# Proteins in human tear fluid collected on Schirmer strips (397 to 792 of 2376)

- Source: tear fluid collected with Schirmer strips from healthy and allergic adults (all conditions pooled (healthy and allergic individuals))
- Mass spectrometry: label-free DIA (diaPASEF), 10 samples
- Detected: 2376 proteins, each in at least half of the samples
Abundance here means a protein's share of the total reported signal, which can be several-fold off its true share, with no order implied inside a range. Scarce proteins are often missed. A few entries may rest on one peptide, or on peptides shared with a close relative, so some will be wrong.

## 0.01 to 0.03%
ABHD14B (Putative protein-lysine deacylase ABHD14B); ACO1 (Cytoplasmic aconitate hydratase); ACP1 (Low molecular weight phosphotyrosine protein phosphatase); ACTR1A (Alpha-centractin); ACTR3 (Actin-related protein 3); ADIRF (Adipogenesis regulatory factor); ADSS2 (Adenylosuccinate synthetase isozyme 2); AGA (N(4)-(beta-N-acetylglucosaminyl)-L-asparaginase); AHCY (Adenosylhomocysteinase); AHCYL2 (Adenosylhomocysteinase 3); AHNAK (Neuroblast differentiation-associated protein AHNAK); AK1 (Adenylate kinase isoenzyme 1); AKR7A2 (Aflatoxin B1 aldehyde reductase member 2); ALAD (Delta-aminolevulinic acid dehydratase); ALDH9A1 (4-trimethylaminobutyraldehyde dehydrogenase); ALDOC (Fructose-bisphosphate aldolase C); ALPL (Alkaline phosphatase, tissue-nonspecific isozyme); ANXA7 (Annexin A7); APCS (Serum amyloid P-component); APEH (Acylamino-acid-releasing enzyme); APOA2 (Apolipoprotein A-II); ARL3 (ADP-ribosylation factor-like protein 3); ARPC1A (Actin-related protein 2/3 complex subunit 1A); ARPC1B (Actin-related protein 2/3 complex subunit 1B); ARPC2 (Actin-related protein 2/3 complex subunit 2); ARPC4 (Actin-related protein 2/3 complex subunit 4).
ARPC5 (Actin-related protein 2/3 complex subunit 5); ASAH1 (Acid ceramidase); ATIC (Bifunctional purine biosynthesis protein ATIC); ATOX1 (Copper transport protein ATOX1); ATP6V1A (V-type proton ATPase catalytic subunit A); B4GAT1 (Beta-1,4-glucuronyltransferase 1); BLMH (Bleomycin hydrolase); BLVRA (Biliverdin reductase A); BPNT1 (3'(2'),5'-bisphosphate nucleotidase 1); BROX (BRO1 domain-containing protein BROX); BTD (Biotinidase); C11orf54 (Ester hydrolase C11orf54); C1QB (Complement C1q subcomponent subunit B); C1RL (Complement C1r subcomponent-like protein); C4A (Complement C4-A); CAB39 (Calcium-binding protein 39); CAND1 (Cullin-associated NEDD8-dissociated protein 1); CANT1 (Soluble calcium-activated nucleotidase 1); CAPZA2 (F-actin-capping protein subunit alpha-2); CARHSP1 (Calcium-regulated heat-stable protein 1); CASP3 (Caspase-3); CCT3 (T-complex protein 1 subunit gamma); CCT8 (T-complex protein 1 subunit theta); CD55 (Complement decay-accelerating factor); CD63 (CD63 antigen); CDC42 (Cell division control protein 42 homolog).
CEACAM7 (Cell adhesion molecule CEACAM7); CHMP4B (Charged multivesicular body protein 4b); CLIC6 (Chloride intracellular channel protein 6); CLN5 (Bis(monoacylglycero)phosphate synthase CLN5); CLTC (Clathrin heavy chain 1); CORO1B (Coronin-1B); COTL1 (Coactosin-like protein); CPPED1 (Serine/threonine-protein phosphatase CPPED1); CPQ (Carboxypeptidase Q); CRYAB (Alpha-crystallin B chain); CRYZ (Quinone oxidoreductase); CSTA (Cystatin-A); CTBS (Di-N-acetylchitobiase); CTSH (Pro-cathepsin H); CTSZ (Cathepsin Z); CTTN (Src substrate cortactin); CYRIB (CYFIP-related Rac1 interactor B); DAG1 (Dystroglycan 1); DBI (Acyl-CoA-binding protein); DBNL (Drebrin-like protein); DNAJA2 (DnaJ homolog subfamily A member 2); DNPEP (Aspartyl aminopeptidase); DPP3 (Dipeptidyl peptidase 3); DPP4 (Dipeptidyl peptidase 4); DYNLL1 (Dynein light chain 1, cytoplasmic); EDN3 (Endothelin-3).
EEF1D (Elongation factor 1-delta); EEF1G (Elongation factor 1-gamma); EIF4A1 (Eukaryotic initiation factor 4A-I); EIF6 (Eukaryotic translation initiation factor 6); ELANE (Neutrophil elastase); ENOPH1 (Enolase-phosphatase E1); ERAP1 (Endoplasmic reticulum aminopeptidase 1); ERO1A (ERO1-like protein alpha); ESD (S-formylglutathione hydrolase); ETF1 (Eukaryotic peptide chain release factor subunit 1); F11R (Junctional adhesion molecule A); FAM3D (Protein FAM3D); FDPS (Farnesyl pyrophosphate synthase); FOLR1 (Folate receptor alpha); G6PD (Glucose-6-phosphate 1-dehydrogenase); GALE (UDP-glucose 4-epimerase); GALM (Galactose mutarotase); GALNT5 (Polypeptide N-acetylgalactosaminyltransferase 5); GALNT7 (N-acetylgalactosaminyltransferase 7); GART (Trifunctional purine biosynthetic protein adenosine-3); GCNT3 (Beta-1,3-galactosyl-O-glycosyl-glycoprotein beta-1,6-N-acetylglucosaminyltransferase 3); GDI1 (Rab GDP dissociation inhibitor alpha); GFPT1 (Glutamine--fructose-6-phosphate aminotransferase [isomerizing] 1); GGCT (Gamma-glutamylcyclotransferase); GLG1 (Golgi apparatus protein 1); GLRX (Glutaredoxin-1).
GLTP (Glycolipid transfer protein); GNB1 (Guanine nucleotide-binding protein G(I)/G(S)/G(T) subunit beta-1); GNPDA1 (Glucosamine-6-phosphate deaminase 1); GNPTG (N-acetylglucosamine-1-phosphotransferase subunit gamma); GPD1L (Glycerol-3-phosphate dehydrogenase 1-like protein); GRHPR (Glyoxylate reductase/hydroxypyruvate reductase); GSS (Glutathione synthetase); H1-5 (Histone H1.5); HEXA (Beta-hexosaminidase subunit alpha); HLA-A (HLA class I histocompatibility antigen, A alpha chain); HNRNPA1 (Heterogeneous nuclear ribonucleoprotein A1); HNRNPA3 (Heterogeneous nuclear ribonucleoprotein A3); HNRNPC (Heterogeneous nuclear ribonucleoproteins C1/C2); HNRNPD (Heterogeneous nuclear ribonucleoprotein D0); HRG (Histidine-rich glycoprotein); HSP90AB4P (Putative heat shock protein HSP 90-beta 4); HYOU1 (Hypoxia up-regulated protein 1); IGHV1-18 (Immunoglobulin heavy variable 1-18); IGHV3-38-3 (Probable non-functional immunoglobulin heavy variable 3-38-3); IGHV4-28 (Immunoglobulin heavy variable 4-28); IGKV1-39 (Immunoglobulin kappa variable 1-39); IGKV1D-16 (Immunoglobulin kappa variable 1D-16); IGKV2-28 (Immunoglobulin kappa variable 2-28); IGKV2-40 (Immunoglobulin kappa variable 2-40); IGKV6-21 (Immunoglobulin kappa variable 6-21); IGKV6D-21 (Immunoglobulin kappa variable 6D-21).
IGLV1-40 (Immunoglobulin lambda variable 1-40); IGLV6-57 (Immunoglobulin lambda variable 6-57); IGLV7-46 (Immunoglobulin lambda variable 7-46); IL18 (Interleukin-18); IL19 (Interleukin-19); IMPA1 (Inositol monophosphatase 1); IQGAP1 (Ras GTPase-activating-like protein IQGAP1); ITIH1 (Inter-alpha-trypsin inhibitor heavy chain H1); KPNB1 (Importin subunit beta-1); KRT7 (Keratin, type II cytoskeletal 7); KRT76 (Keratin, type II cytoskeletal 2 oral); LASP1 (LIM and SH3 domain protein 1); LCP1 (Plastin-2); LFNG (Beta-1,3-N-acetylglucosaminyltransferase lunatic fringe); LGMN (Legumain); LMAN1 (Protein ERGIC-53); LYPLA1 (Acyl-protein thioesterase 1); MAN1A1 (Mannosyl-oligosaccharide 1,2-alpha-mannosidase IA); MANBA (Beta-mannosidase); MDH2 (Malate dehydrogenase, mitochondrial); MELTF (Melanotransferrin); MFGE8 (Lactadherin); MINPP1 (Multiple inositol polyphosphate phosphatase 1); MPST (3-mercaptopyruvate sulfurtransferase); MTAP (S-methyl-5'-thioadenosine phosphorylase); MTPN (Myotrophin).
MUC16 (Mucin-16); MVD (Diphosphomevalonate decarboxylase); MVP (Major vault protein); MYDGF (Myeloid-derived growth factor); MYH9 (Myosin-9); MYL12B (Myosin regulatory light chain 12B); MZB1 (Marginal zone B- and B1-cell-specific protein); NAGK (N-acetyl-D-glucosamine kinase); NAMPT (Nicotinamide phosphoribosyltransferase); NANS (N-acetylneuraminate-9-phosphate synthase); NAPRT (Nicotinate phosphoribosyltransferase); NARS1 (Asparagine--tRNA ligase, cytoplasmic); NEU1 (Sialidase-1); NIF3L1 (NIF3-like protein 1); NME1 (Nucleoside diphosphate kinase A); NME3 (Nucleoside diphosphate kinase 3); NSF (Vesicle-fusing ATPase); NT5C2 (Cytosolic purine 5'-nucleotidase); NUTF2 (Nuclear transport factor 2); OLA1 (Obg-like ATPase 1); OPTN (Optineurin); OS9 (Protein OS-9); OSTF1 (Osteoclast-stimulating factor 1); PAFAH1B1 (Platelet-activating factor acetylhydrolase IB subunit beta); PAFAH1B3 (Platelet-activating factor acetylhydrolase IB subunit alpha1); PDCD6IP (Programmed cell death 6-interacting protein).
PEPD (Xaa-Pro dipeptidase); PFKL (ATP-dependent 6-phosphofructokinase, liver type); PFN2 (Profilin-2); PGM1 (Phosphoglucomutase-1); PGM2 (Phosphopentomutase); PHPT1 (14 kDa phosphohistidine phosphatase); PLIN3 (Perilipin-3); PLS1 (Plastin-1); PODXL (Podocalyxin); PPP1CB (Serine/threonine-protein phosphatase PP1-beta catalytic subunit); PPP1R7 (Protein phosphatase 1 regulatory subunit 7); PPP2CB (Serine/threonine-protein phosphatase 2A catalytic subunit beta isoform); PPP2R1A (Serine/threonine-protein phosphatase 2A 65 kDa regulatory subunit A alpha isoform); PPT1 (Palmitoyl-protein thioesterase 1); PREP (Prolyl endopeptidase); PROM1 (Prominin-1); PSCA (Prostate stem cell antigen); PSMA2 (Proteasome subunit alpha type-2); PSMA3 (Proteasome subunit alpha type-3); PSMA4 (Proteasome subunit alpha type-4); PSMA5 (Proteasome subunit alpha type-5); PSMB1 (Proteasome subunit beta type-1); PSMB2 (Proteasome subunit beta type-2); PSMB3 (Proteasome subunit beta type-3); PSMB4 (Proteasome subunit beta type-4); PSMB8 (Proteasome subunit beta type-8).
PSMB9 (Proteasome subunit beta type-9); PSMC1 (26S proteasome regulatory subunit 4); PSMC3 (26S proteasome regulatory subunit 6A); PTGES3 (Prostaglandin E synthase 3); PTPA (Serine/threonine-protein phosphatase 2A activator); PYGB (Glycogen phosphorylase, brain form); QPCT (Glutaminyl-peptide cyclotransferase); RAB11B (Ras-related protein Rab-11B); RAB5C (Ras-related protein Rab-5C); RAB7A (Ras-related protein Rab-7a); RACK1 (Small ribosomal subunit protein RACK1); RAD23B (UV excision repair protein RAD23 homolog B); RAP1A (Ras-related protein Rap-1A); RPL18 (Large ribosomal subunit protein eL18); RPS21 (Small ribosomal subunit protein eS21); RPS28 (Small ribosomal subunit protein eS28); RPSA (Small ribosomal subunit protein uS2); S100A10 (Protein S100-A10); S100A7 (Protein S100-A7); SCIN (Scinderin); SDCBP (Syntenin-1); SELENOP (Selenoprotein P); SERPINA6 (Corticosteroid-binding globulin); SERPINB2 (Plasminogen activator inhibitor 2); SERPINB6 (Serpin B6); SERPIND1 (Heparin cofactor 2).
SET (Protein SET); SH2D4A (SH2 domain-containing protein 4A); SH3BGRL (Adapter SH3BGRL); SH3GL1 (Endophilin-A2); SIAE (Sialate O-acetylesterase); SIL1 (Nucleotide exchange factor SIL1); SND1 (Staphylococcal nuclease domain-containing protein 1); SOD2 (Superoxide dismutase [Mn], mitochondrial); SPINT1 (Kunitz-type protease inhibitor 1); SPOCK3 (Testican-3); SRC (Proto-oncogene tyrosine-protein kinase Src); ST3GAL1 (CMP-N-acetylneuraminate-beta-galactosamide-alpha-2,3-sialyltransferase 1); STARD10 (START domain-containing protein 10); STIP1 (Stress-induced-phosphoprotein 1); SUMF2 (Inactive C-alpha-formylglycine-generating enzyme 2); TAX1BP3 (Tax1-binding protein 3); TBCA (Tubulin-specific chaperone A); THBS1 (Thrombospondin-1); TJP2 (Tight junction protein 2); TP53I3 (Quinone oxidoreductase PIG3); TPD52 (Tumor protein D52); TPM3 (Tropomyosin alpha-3 chain); TPPP3 (Tubulin polymerization-promoting protein family member 3); TSTD1 (Thiosulfate:glutathione sulfurtransferase); TUBB2B (Tubulin beta-2B chain); TWF1 (Twinfilin-1).
TXNDC17 (Thioredoxin domain-containing protein 17); UBE2D3 (Ubiquitin-conjugating enzyme E2 D3); UBE2L3 (Ubiquitin-conjugating enzyme E2 L3); UBE2N (Ubiquitin-conjugating enzyme E2 N); UBE2V1 (Ubiquitin-conjugating enzyme E2 variant 1); UGP2 (UTP--glucose-1-phosphate uridylyltransferase); USP5 (Ubiquitin carboxyl-terminal hydrolase 5); VCL (Vinculin); VPS4B (Vacuolar protein sorting-associated protein 4B); XDH (Xanthine dehydrogenase/oxidase); XPNPEP1 (Xaa-Pro aminopeptidase 1).

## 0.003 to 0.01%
AARS1 (Alanine--tRNA ligase, cytoplasmic); ADGRG6 (Adhesion G-protein coupled receptor G6); ADK (Adenosine kinase); AFM (Afamin); ALDH1L1 (Cytosolic 10-formyltetrahydrofolate dehydrogenase); ALDH7A1 (Alpha-aminoadipic semialdehyde dehydrogenase); ANPEP (Aminopeptidase N); AP1B1 (AP-1 complex subunit beta-1); APOA4 (Apolipoprotein A-IV).
ARSA (Arylsulfatase A); ATP5F1B (ATP synthase F(1) complex subunit beta, mitochondrial); ATP6AP1 (V-type proton ATPase subunit S1); ATP6V1B2 (V-type proton ATPase subunit B, brain isoform); ATP6V1E1 (V-type proton ATPase subunit E 1); BAG1 (BAG family molecular chaperone regulator 1); BBOX1 (Gamma-butyrobetaine dioxygenase); BOLA2 (BolA-like protein 2); BPGM (Bisphosphoglycerate mutase).
C1QC (Complement C1q subcomponent subunit C); C4BPA (C4b-binding protein alpha chain); CA13 (Carbonic anhydrase 13); CA2 (Carbonic anhydrase 2); CAPNS2 (Calpain small subunit 2); CCT2 (T-complex protein 1 subunit beta); CCT4 (T-complex protein 1 subunit delta); CCT5 (T-complex protein 1 subunit epsilon); CCT6A (T-complex protein 1 subunit zeta).
CCT7 (T-complex protein 1 subunit eta); CFI (Complement factor I); COCH (Cochlin); COL6A1 (Collagen alpha-1(VI) chain); CPD (Carboxypeptidase D); CRYM (Ketimine reductase mu-crystallin); CTPS1 (CTP synthase 1); CTSF (Cathepsin F); CTSG (Cathepsin G).
CYCS (Cytochrome c); DCTN1 (Dynactin subunit 1); DDAH1 (N(G),N(G)-dimethylarginine dimethylaminohydrolase 1); DERA (Deoxyribose-phosphate aldolase); DNASE2 (Deoxyribonuclease-2-alpha); DNPH1 (5-hydroxymethyl-dUMP N-hydrolase); DPP7 (Dipeptidyl peptidase 2); EEF1B2 (Elongation factor 1-beta); EFHD2 (EF-hand domain-containing protein D2).
EHD3 (EH domain-containing protein 3); EIF4H (Eukaryotic translation initiation factor 4H); ENSA (Alpha-endosulfine); EPB41L1 (Band 4.1-like protein 1); ERP29 (Endoplasmic reticulum resident protein 29); ETHE1 (Persulfide dioxygenase ETHE1, mitochondrial); F12 (Coagulation factor XII); F5 (Coagulation factor V); FAM20A (Pseudokinase FAM20A).
FOLH1 (Glutamate carboxypeptidase 2); FUCA2 (Plasma alpha-L-fucosidase); GMPPB (Mannose-1-phosphate guanylyltransferase catalytic subunit beta); GNAI2 (Guanine nucleotide-binding protein G(i) subunit alpha-2); GOT1 (Aspartate aminotransferase, cytoplasmic); GSTT1 (Glutathione S-transferase theta-1); GSTZ1 (Maleylacetoacetate isomerase); HDGF (Hepatoma-derived growth factor); HMGB1 (High mobility group protein B1).
HSPA13 (Heat shock 70 kDa protein 13); HSPA4 (Heat shock 70 kDa protein 4); IGHD (Immunoglobulin heavy constant delta); IGHV1-3 (Immunoglobulin heavy variable 1-3); IGHV2-26 (Immunoglobulin heavy variable 2-26); IGKV1-16 (Immunoglobulin kappa variable 1-16); IGLV3-21 (Immunoglobulin lambda variable 3-21); IGLV8-61 (Immunoglobulin lambda variable 8-61); LHPP (Phospholysine phosphohistidine inorganic pyrophosphate phosphatase).
LRRC26 (Leucine-rich repeat-containing protein 26); MANSC1 (MANSC domain-containing protein 1); MAPK3 (Mitogen-activated protein kinase 3); MGAT1 (Alpha-1,3-mannosyl-glycoprotein 2-beta-N-acetylglucosaminyltransferase); MMP7 (Matrilysin); MPO (Myeloperoxidase); MTHFD1 (C-1-tetrahydrofolate synthase, cytoplasmic); NAP1L4 (Nucleosome assembly protein 1-like 4); NIBAN2 (Protein Niban 2).
NIT2 (Omega-amidase NIT2); NSFL1C (NSFL1 cofactor p47); NUDT5 (ADP-sugar pyrophosphatase); OAF (Out at first protein homolog); PA2G4 (Proliferation-associated protein 2G4); PCBD1 (Pterin-4-alpha-carbinolamine dehydratase); PDIA4 (Protein disulfide-isomerase A4); PFAS (Phosphoribosylformylglycinamidine synthase); PPCS (Phosphopantothenate--cysteine ligase).
PPP2R2A (Serine/threonine-protein phosphatase 2A 55 kDa regulatory subunit B alpha isoform); PRSS22 (Brain-specific serine protease 4); PSMD6 (26S proteasome non-ATPase regulatory subunit 6); PTN (Pleiotrophin); PYCARD (Apoptosis-associated speck-like protein containing a CARD); PZP (Pregnancy zone protein); RAB2A (Ras-related protein Rab-2A); RANBP1 (Ran-specific GTPase-activating protein); RPL15 (Large ribosomal subunit protein eL15).
RPL7 (Large ribosomal subunit protein uL30); RPL7A (Large ribosomal subunit protein eL8); RPLP2 (Large ribosomal subunit protein P2); RPS12 (Small ribosomal subunit protein eS12); RPS16 (Small ribosomal subunit protein uS9); RPS3 (Small ribosomal subunit protein uS3); RTCB (RNA-splicing ligase RtcB homolog); S100A13 (Protein S100-A13); SCRN1 (Secernin-1).
SCRN2 (Secernin-2); SKP1 (S-phase kinase-associated protein 1); SMS (Spermine synthase); SRI (Sorcin); SRSF3 (Serine/arginine-rich splicing factor 3); ST13 (Hsc70-interacting protein); STAT1 (Signal transducer and activator of transcription 1-alpha/beta); STAU1 (Double-stranded RNA-binding protein Staufen homolog 1); TES (Testin).
TKFC (Triokinase/FMN cyclase); TRIM29 (Tripartite motif-containing protein 29); TSN (Translin); TSPAN1 (Tetraspanin-1); TXNL1 (Thioredoxin-like protein 1); UCHL3 (Ubiquitin carboxyl-terminal hydrolase isozyme L3); VPS35 (Vacuolar protein sorting-associated protein 35); VWA5A (von Willebrand factor A domain-containing protein 5A).